**Anionic metabolites of the mouse fetal liver at embryonic day 10.5, negative-ion HILIC LC-MS**

Livers were dissected from mouse fetuses at embryonic day 10.5, carried by wild-type dams with normal blood glucose. Each dam had been fasted overnight and then infused with 13C-labelled glucose for three hours. Extracts were analysed by HILIC chromatography with negative-ion mass spectrometry.

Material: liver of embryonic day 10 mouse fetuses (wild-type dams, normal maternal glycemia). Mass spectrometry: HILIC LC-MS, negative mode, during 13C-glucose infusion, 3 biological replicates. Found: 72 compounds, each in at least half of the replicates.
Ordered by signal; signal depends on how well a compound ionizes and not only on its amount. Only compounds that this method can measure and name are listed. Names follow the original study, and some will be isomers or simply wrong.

| Rank | Name | Found in |
| --- | --- | --- |
| 1 | Taurine | 3/3 |
| 2 | Lactic acid | 3/3 |
| 3 | Glutamic acid | 3/3 |
| 4 | Phosphate | 3/3 |
| 5 | Oleic acid | 3/3 |
| 6 | Lauric acid | 3/3 |
| 7 | Glutamine | 3/3 |
| 8 | Aspartic acid | 3/3 |
| 9 | Malic acid | 3/3 |
| 10 | Phosphoethanolamine | 3/3 |
| 11 | 2-Hydroxyglutaric acid | 3/3 |
| 12 | Glutathione disulfide | 3/3 |
| 13 | 2-Oxoglutaric acid | 3/3 |
| 14 | UDP-N-acetylglucosamine | 3/3 |
| 15 | Succinic acid | 3/3 |
| 16 | AMP | 3/3 |
| 17 | Histidine | 3/3 |
| 18 | Arachidic acid | 3/3 |
| 19 | Tyrosine | 3/3 |
| 20 | cis-Aconitic acid | 3/3 |
| 21 | Glutathione | 3/3 |
| 22 | Orotic acid | 3/3 |
| 23 | Quinolinic acid | 3/3 |
| 24 | Phosphocreatine | 3/3 |
| 25 | Glycerol 3-phosphate | 3/3 |
| 26 | Hypotaurine | 3/3 |
| 27 | Glucose | 3/3 |
| 28 | N-Acetylglutamic acid | 3/3 |
| 29 | Fumaric acid | 3/3 |
| 30 | Tryptophan | 3/3 |
| 31 | UMP | 3/3 |
| 32 | Uric acid | 3/3 |
| 33 | Pyruvic acid | 3/3 |
| 34 | Carbamoylaspartic acid | 3/3 |
| 35 | CDP-ethanolamine | 3/3 |
| 36 | Sorbitol | 3/3 |
| 37 | Fructose 1-phosphate | 3/3 |
| 38 | ADP | 3/3 |
| 39 | GMP | 3/3 |
| 40 | dTMP | 3/3 |
| 41 | Sedoheptulose 7-phosphate | 3/3 |
| 42 | UDP-glucuronic acid | 3/3 |
| 43 | UDP | 3/3 |
| 44 | Pentose phosphate | 3/3 |
| 45 | N-Acetylglucosamine phosphate | 3/3 |
| 46 | Phosphoenolpyruvic acid | 3/3 |
| 47 | CMP | 3/3 |
| 48 | IMP | 3/3 |
| 49 | Cytidine | 3/3 |
| 50 | Guanosine | 3/3 |
| 51 | dAMP | 3/3 |
| 52 | Glycineamide ribonucleotide | 3/3 |
| 53 | NADH | 3/3 |
| 54 | Saccharopine | 3/3 |
| 55 | Dihydroxyacetone phosphate | 3/3 |
| 56 | Argininosuccinic acid | 3/3 |
| 57 | Dihydroorotic acid | 3/3 |
| 58 | S-(2-Succinyl)cysteine | 3/3 |
| 59 | Xylulose | 3/3 |
| 60 | Anthranilic acid | 3/3 |
| 61 | AICAR | 3/3 |
| 62 | CoA | 3/3 |
| 63 | CAIR | 3/3 |
| 64 | S-Adenosylhomocysteine | 3/3 |
| 65 | CDP | 3/3 |
| 66 | Phosphoserine | 3/3 |
| 67 | S-(1,2-Dicarboxyethyl)glutathione | 2/3 |
| 68 | dTTP | 2/3 |
| 69 | Acetyl-CoA | 2/3 |
| 70 | NADPH | 2/3 |
| 71 | 6-Phosphogluconic acid | 2/3 |
| 72 | Phosphoribosylamine | 2/3 |

Taurine, lactate and glutamate are the leading polar anions. Orotic acid, carbamoylaspartate and dihydroorotate, which are intermediates of pyrimidine synthesis, are all detected, as expected in a tissue with heavy cell proliferation.